Caenorhabditis elegans C51E3.6 (Solute carrier family 23 member 2) [Q18771]

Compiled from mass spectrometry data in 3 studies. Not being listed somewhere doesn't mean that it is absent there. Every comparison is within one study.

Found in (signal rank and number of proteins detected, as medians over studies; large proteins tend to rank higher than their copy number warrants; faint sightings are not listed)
* whole animal: rank 3100 of 5500 (2 studies, 2800 to 3400)

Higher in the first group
* whole Caenorhabditis elegans worms | ufd-3 mutant vs wild type | 2.6-fold (n=3)
* whole adult Caenorhabditis elegans worms fed E. coli HT115 | adult day 12 vs adult day 2, both control RNAi | quantified only in control day 12 (n=5)

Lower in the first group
* whole adult Caenorhabditis elegans worms fed E. coli HT115 | tif-1A RNAi vs control RNAi at adult day 12 | 1.6-fold (n=5)
* whole adult Caenorhabditis elegans worms fed E. coli HT115 | ncl-1 RNAi vs control RNAi at adult day 12 | 2.2-fold (n=5)